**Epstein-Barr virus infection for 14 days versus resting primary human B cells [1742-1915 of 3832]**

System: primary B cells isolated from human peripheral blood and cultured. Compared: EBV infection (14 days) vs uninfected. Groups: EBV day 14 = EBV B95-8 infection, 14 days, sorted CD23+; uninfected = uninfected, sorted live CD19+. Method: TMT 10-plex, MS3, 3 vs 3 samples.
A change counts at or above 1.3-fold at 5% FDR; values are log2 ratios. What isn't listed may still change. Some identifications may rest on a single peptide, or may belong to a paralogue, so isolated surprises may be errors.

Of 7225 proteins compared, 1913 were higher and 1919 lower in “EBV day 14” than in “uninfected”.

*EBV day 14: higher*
- IDI1 Isopentenyl-diphosphate Delta-isomerase 1 [Q13907] | +1.1, q=0.001
- HEATR3 HEAT repeat-containing protein 3 [Q7Z4Q2] | +1.1, q=0.002
- IGF2BP3 Insulin-like growth factor 2 mRNA-binding protein 3 [O00425] | +1.1, q=0.003
- ERLIN1 Erlin-1 [O75477] | +1.1, q=0.002
- ASB3 Ankyrin repeat and SOCS box protein 3 [Q9Y575] | +1.1, q=0.04
- FAM193B Protein FAM193B [Q96PV7] | +1.1, q=0.006
- EHHADH Peroxisomal bifunctional enzyme [Q08426] | +1.1, q=0.01
- NUDT8 Mitochondrial coenzyme A diphosphatase NUDT8 [Q8WV74] | +1.1, q=0.002
- RANBP6 Ran-binding protein 6 [O60518] | +1.1, q=0.02
- ZNF93 Zinc finger protein 93 [P35789] | +1.1, q=0.03
- BLMH Bleomycin hydrolase [Q13867] | +1.1, q=0.0008
- PFKM ATP-dependent 6-phosphofructokinase, muscle type [P08237] | +1.1, q=0.0005
- OCRL Inositol polyphosphate 5-phosphatase OCRL [Q01968] | +1.1, q=0.003
- CAMKMT Calmodulin-lysine N-methyltransferase [Q7Z624] | +1.1, q=0.04
- ECPAS Proteasome adapter and scaffold protein ECM29 [Q5VYK3] | +1.1, q=0.0007
- MRPS11 Small ribosomal subunit protein uS11m [P82912] | +1.1, q=0.005
- CHCHD1 Small ribosomal subunit protein mS37 [Q96BP2] | +1.1, q=0.006
- CEP97 Centrosomal protein of 97 kDa [Q8IW35] | +1.1, q=0.002
- PPIF Peptidyl-prolyl cis-trans isomerase F, mitochondrial [P30405] | +1.1, q=0.002
- MTA3 Metastasis-associated protein MTA3 [Q9BTC8] | +1.1, q=0.009
- ETV6 Transcription factor ETV6 [P41212] | +1.1, q=0.002
- HAX1 HCLS1-associated protein X-1 [O00165] | +1.1, q=0.004
- CDKAL1 Threonylcarbamoyladenosine tRNA methylthiotransferase [Q5VV42] | +1.1, q=0.002
- TYW1 S-adenosyl-L-methionine-dependent tRNA 4-demethylwyosine synthase TYW1 [Q9NV66] | +1.1, q=0.002
- CDC123 Translation initiation factor eIF2 assembly protein [O75794] | +1.1, q=0.02
- EHBP1 EH domain-binding protein 1 [Q8NDI1] | +1.1, q=0.001
- GOLM2 Protein GOLM2 [Q6P4E1] | +1.1, q=0.004
- GPI Glucose-6-phosphate isomerase [P06744] | +1.0, q=0.0005
- SASS6 Spindle assembly abnormal protein 6 homolog [Q6UVJ0] | +1.0, q=0.007
- KDM3A Lysine-specific demethylase 3A [Q9Y4C1] | +1.0, q=0.001
- TTC17 Tetratricopeptide repeat protein 17 [Q96AE7] | +1.0, q=0.003
- TUBB Tubulin beta chain [P07437] | +1.0, q=0.003
- PUS3 tRNA pseudouridine(38/39) synthase [Q9BZE2] | +1.0, q=0.004
- SEC63 Translocation protein SEC63 homolog [Q9UGP8] | +1.0, q=0.0005
- ADI1 Acireductone dioxygenase [Q9BV57] | +1.0, q=0.01
- POLD3 DNA polymerase delta subunit 3 [Q15054] | +1.0, q=0.004
- COLGALT1 Procollagen galactosyltransferase 1 [Q8NBJ5] | +1.0, q=0.001
- CRYBG3 Very large A-kinase anchor protein [Q68DQ2] | +1.0, q=0.03
- ATAD2 ATPase family AAA domain-containing protein 2 [Q6PL18] | +1.0, q=0.002
- C1GALT1 Glycoprotein-N-acetylgalactosamine 3-beta-galactosyltransferase 1 [Q9NS00] | +1.0, q=0.005
- NCDN Neurochondrin [Q9UBB6] | +1.0, q=0.003
- MIS18BP1 Mis18-binding protein 1 [Q6P0N0] | +1.0, q=0.007
- GATM Glycine amidinotransferase, mitochondrial [P50440] | +1.0, q=0.003
- TMEM214 Transmembrane protein 214 [Q6NUQ4] | +1.0, q=0.0009
- SYNJ2BP Synaptojanin-2-binding protein [P57105] | +1.0, q=0.02
- CDK8 Cyclin-dependent kinase 8 [P49336] | +1.0, q=0.01
- RAB5IF GEL complex subunit OPTI [Q9BUV8] | +1.0, q=0.007
- GAN Gigaxonin [Q9H2C0] | +1.0, q=0.006
- TTLL12 Tubulin--tyrosine ligase-like protein 12 [Q14166] | +1.0, q=0.002
- STAU1 Double-stranded RNA-binding protein Staufen homolog 1 [O95793] | +1.0, q=0.0007
- ERGIC2 Endoplasmic reticulum-Golgi intermediate compartment protein 2 [Q96RQ1] | +1.0, q=0.006
- GLT8D1 Glycosyltransferase 8 domain-containing protein 1 [Q68CQ7] | +1.0, q=0.01
- KATNAL1 Katanin p60 ATPase-containing subunit A-like 1 [Q9BW62] | +1.0, q=0.04
- ACSL1 Long-chain-fatty-acid--CoA ligase 1 [P33121] | +1.0, q=0.007
- LARP1 La-related protein 1 [Q6PKG0] | +1.0, q=0.001
- FBXO46 F-box only protein 46 [Q6PJ61] | +1.0, q=0.05
- N4BP2 NEDD4-binding protein 2 [Q86UW6] | +1.0, q=0.008
- ZNF275 Zinc finger protein 275 [Q9NSD4] | +1.0, q=0.02
- GBP2 Guanylate-binding protein 2 [P32456] | +1.0, q=0.002
- EIF2A Eukaryotic translation initiation factor 2A [Q9BY44] | +1.0, q=0.001
- SOAT1 Sterol O-acyltransferase 1 [P35610] | +1.0, q=0.02
- AEBP2 Zinc finger protein AEBP2 [Q6ZN18] | +1.0, q=0.03
- PUS7L Pseudouridylate synthase PUS7L [Q9H0K6] | +1.0, q=0.003
- LMAN2 Vesicular integral-membrane protein VIP36 [Q12907] | +1.0, q=0.005
- GEMIN6 Gem-associated protein 6 [Q8WXD5] | +1.0, q=0.003
- CTNND1 Catenin delta-1 [O60716] | +1.0, q=0.0009
- TPT1 Translationally-controlled tumor protein [P13693] | +1.0, q=0.002
- SRP19 Signal recognition particle 19 kDa protein [P09132] | +1.0, q=0.001
- CDIP1 Cell death-inducing p53-target protein 1 [Q9H305] | +1.0, q=0.05
- ALKBH1 Nucleic acid dioxygenase ALKBH1 [Q13686] | +1.0, q=0.02
- CEP131 Centrosomal protein of 131 kDa [Q9UPN4] | +1.0, q=0.001
- UGDH UDP-glucose 6-dehydrogenase [O60701] | +1.0, q=0.001
- TIMM21 Mitochondrial import inner membrane translocase subunit Tim21 [Q9BVV7] | +1.0, q=0.0008
- INF2 Inverted formin-2 [Q27J81] | +1.0, q=0.001
- SLC3A2 Amino acid transporter heavy chain SLC3A2 [P08195] | +1.0, q=0.01
- CLNS1A Methylosome subunit pICln [P54105] | +1.0, q=0.009
- TXLNA Alpha-taxilin [P40222] | +1.0, q=0.003
- FKBP7 Peptidyl-prolyl cis-trans isomerase FKBP7 [Q9Y680] | +1.0, q=0.04
- MARCKSL1 MARCKS-related protein [P49006] | +1.0, q=0.003
- ALPK1 Alpha-protein kinase 1 [Q96QP1] | +1.0, q=0.05
- ERLEC1 Endoplasmic reticulum lectin 1 [Q96DZ1] | +1.0, q=0.009
- SEC61B Protein transport protein Sec61 subunit beta [P60468] | +1.0, q=0.008
- ATP1B3 Sodium/potassium-transporting ATPase subunit beta-3 [P54709] | +1.0, q=0.002
- CLCC1 Chloride channel CLIC-like protein 1 [Q96S66] | +1.0, q=0.001
- NUDT4 Diphosphoinositol polyphosphate phosphohydrolase 2 [Q9NZJ9] | +1.0, q=0.001
- PMS1 PMS1 protein homolog 1 [P54277] | +1.0, q=0.01
- MRPS21 Small ribosomal subunit protein bS21m [P82921] | +1.0, q=0.004

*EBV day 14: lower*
- BTK Tyrosine-protein kinase BTK [Q06187] | -0.9, q=0.0005
- CYC1 Cytochrome c1, heme protein, mitochondrial [P08574] | -0.9, q=0.003
- TERF2 Telomeric repeat-binding factor 2 [Q15554] | -0.9, q=0.001
- RDH14 Retinol dehydrogenase 14 [Q9HBH5] | -0.9, q=0.001
- ALDH6A1 Methylmalonate-semialdehyde/malonate-semialdehyde dehydrogenase [acylating], mitochondrial [Q02252] | -0.9, q=0.004
- YY1 Transcriptional repressor protein YY1 [P25490] | -0.9, q=0.0007
- SPRYD4 SPRY domain-containing protein 4 [Q8WW59] | -0.9, q=0.003
- RAB39B Ras-related protein Rab-39B [Q96DA2] | -0.9, q=0.002
- SEPHS1 Selenide, water dikinase 1 [P49903] | -0.9, q=0.005
- SAMSN1 SAM domain-containing protein SAMSN-1 [Q9NSI8] | -0.9, q=0.002
- EML2 Echinoderm microtubule-associated protein-like 2 [O95834] | -0.9, q=0.0008
- SRGAP2 SLIT-ROBO Rho GTPase-activating protein 2 [O75044] | -0.9, q=0.01
- RIC8A Chaperone Ric-8A [Q9NPQ8] | -0.9, q=0.007
- POLB DNA polymerase beta [P06746] | -0.9, q=0.002
- KBTBD2 Kelch repeat and BTB domain-containing protein 2 [Q8IY47] | -0.9, q=0.01
- SCRN2 Secernin-2 [Q96FV2] | -0.9, q=0.007
- ZNF131 Zinc finger protein 131 [P52739] | -0.9, q=0.001
- EMSY BRCA2-interacting transcriptional repressor EMSY [Q7Z589] | -0.9, q=0.001
- OPA1 Dynamin-like GTPase OPA1, mitochondrial [O60313] | -0.9, q=0.0007
- LYPLAL1 Lysophospholipase-like protein 1 [Q5VWZ2] | -0.9, q=0.003
- SDE2 Splicing regulator SDE2 [Q6IQ49] | -0.9, q=0.002
- STARD5 StAR-related lipid transfer protein 5 [Q9NSY2] | -0.9, q=0.03
- NCKAP1L Nck-associated protein 1-like [P55160] | -0.9, q=0.001
- SLC25A46 Mitochondrial outer membrane protein SLC25A46 [Q96AG3] | -0.9, q=0.003
- PRKAR1A cAMP-dependent protein kinase type I-alpha regulatory subunit [P10644] | -0.9, q=0.001
- CIRBP Cold-inducible RNA-binding protein [Q14011] | -0.9, q=0.001
- COX7A2L Cytochrome c oxidase subunit 7A2-like, mitochondrial [O14548] | -0.9, q=0.001
- KDM6B Lysine-specific demethylase 6B [O15054] | -0.9, q=0.01
- PLCG2 1-phosphatidylinositol 4,5-bisphosphate phosphodiesterase gamma-2 [P16885] | -0.9, q=0.0008
- CDS2 Phosphatidate cytidylyltransferase 2 [O95674] | -0.9, q=0.003
- SDHB Succinate dehydrogenase [ubiquinone] iron-sulfur subunit, mitochondrial [P21912] | -0.9, q=0.004
- MTMR12 Myotubularin-related protein 12 [Q9C0I1] | -0.9, q=0.002
- ZFP62 Zinc finger protein 62 homolog [Q8NB50] | -0.9, q=0.009
- APMAP Adipocyte plasma membrane-associated protein [Q9HDC9] | -0.9, q=0.002
- AKAP13 A-kinase anchor protein 13 [Q12802] | -0.9, q=0.001
- BRAF Serine/threonine-protein kinase B-raf [P15056] | -0.9, q=0.002
- CWF19L2 CWF19-like protein 2 [Q2TBE0] | -0.9, q=0.001
- RAB30 Ras-related protein Rab-30 [Q15771] | -0.9, q=0.01
- TBL1XR1 F-box-like/WD repeat-containing protein TBL1XR1 [Q9BZK7] | -0.9, q=0.01
- WASF2 Actin-binding protein WASF2 [Q9Y6W5] | -0.9, q=0.0008
- CAPN1 Calpain-1 catalytic subunit [P07384] | -0.9, q=0.001
- SVBP Small vasohibin-binding protein [Q8N300] | -0.9, q=0.04
- NFYA Nuclear transcription factor Y subunit alpha [P23511] | -0.9, q=0.03
- NIT1 Deaminated glutathione amidase [Q86X76] | -0.9, q=0.002
- SMARCA2 SWI/SNF-related matrix-associated actin-dependent regulator of chromatin subfamily A member 2 [P51531] | -0.9, q=0.002
- GNB4 Guanine nucleotide-binding protein subunit beta-4 [Q9HAV0] | -0.9, q=0.002
- EFR3A Protein EFR3 homolog A [Q14156] | -0.9, q=0.002
- CCDC90B Coiled-coil domain-containing protein 90B, mitochondrial [Q9GZT6] | -0.9, q=0.02
- BRCC3 Lys-63-specific deubiquitinase BRCC36 [P46736] | -0.9, q=0.01
- RABEP1 Rab GTPase-binding effector protein 1 [Q15276] | -0.9, q=0.0008
- UQCRC2 Cytochrome b-c1 complex subunit 2, mitochondrial [P22695] | -0.9, q=0.0008
- OSGEP tRNA N6-adenosine threonylcarbamoyltransferase [Q9NPF4] | -0.9, q=0.01
- APPL2 DCC-interacting protein 13-beta [Q8NEU8] | -0.9, q=0.04
- PRPS1 Ribose-phosphate pyrophosphokinase 1 [P60891] | -0.9, q=0.01
- CFL2 Cofilin-2 [Q9Y281] | -0.9, q=0.02
- PAWR PRKC apoptosis WT1 regulator protein [Q96IZ0] | -0.9, q=0.006
- BRD3 Bromodomain-containing protein 3 [Q15059] | -0.9, q=0.001
- ING3 Inhibitor of growth protein 3 [Q9NXR8] | -0.9, q=0.003
- TRIM65 E3 ubiquitin-protein ligase TRIM65 [Q6PJ69] | -0.9, q=0.009
- TCF12 Transcription factor 12 [Q99081] | -0.9, q=0.002
- ZBTB7A Zinc finger and BTB domain-containing protein 7A [O95365] | -0.9, q=0.01
- TKFC Triokinase/FMN cyclase [Q3LXA3] | -0.9, q=0.002
- BOD1L1 Biorientation of chromosomes in cell division protein 1-like 1 [Q8NFC6] | -0.9, q=0.0006
- NEMP1 Nuclear envelope integral membrane protein 1 [O14524] | -0.9, q=0.02
- TAF3 Transcription initiation factor TFIID subunit 3 [Q5VWG9] | -0.9, q=0.003
- EXOC6 Exocyst complex component 6 [Q8TAG9] | -0.9, q=0.002
- NAXD ATP-dependent (S)-NAD(P)H-hydrate dehydratase [Q8IW45] | -0.9, q=0.002
- MAPK1 Mitogen-activated protein kinase 1 [P28482] | -0.9, q=0.001
- NDUFAF6 NADH dehydrogenase (ubiquinone) complex I, assembly factor 6 [Q330K2] | -0.9, q=0.02
- RCC2 Protein RCC2 [Q9P258] | -0.9, q=0.001
- ATE1 Arginyl-tRNA--protein transferase 1 [O95260] | -0.9, q=0.006
- PI4K2A Phosphatidylinositol 4-kinase type 2-alpha [Q9BTU6] | -0.9, q=0.006
- RENBP N-acylglucosamine 2-epimerase [P51606] | -0.9, q=0.006
- NHERF1 Na(+)/H(+) exchange regulatory cofactor NHE-RF1 [O14745] | -0.9, q=0.0008
- CD74 HLA class II histocompatibility antigen gamma chain [P04233] | -0.9, q=0.002
- EVI2A Protein EVI2A [P22794] | -0.9, q=0.01
- CYB5R1 NADH-cytochrome b5 reductase 1 [Q9UHQ9] | -0.9, q=0.004
- MTMR1 Phosphatidylinositol-3-phosphate phosphatase MTMR1 [Q13613] | -0.9, q=0.002
- TCHP Trichoplein keratin filament-binding protein [Q9BT92] | -0.9, q=0.03
- ANGEL2 Protein angel homolog 2 [Q5VTE6] | -0.9, q=0.006
- HNRNPUL2 Heterogeneous nuclear ribonucleoprotein U-like protein 2 [Q1KMD3] | -0.9, q=0.0006
- RNASE6 Ribonuclease K6 [Q93091] | -0.9, q=0.01
- CRBN Protein cereblon [Q96SW2] | -0.9, q=0.002
- APRT Adenine phosphoribosyltransferase [P07741] | -0.9, q=0.002
- RNF166 E3 ubiquitin-protein ligase RNF166 [Q96A37] | -0.9, q=0.009
- AKR7A2 Aflatoxin B1 aldehyde reductase member 2 [O43488] | -0.9, q=0.0009
- IKBKB Inhibitor of nuclear factor kappa-B kinase subunit beta [O14920] | -0.9, q=0.002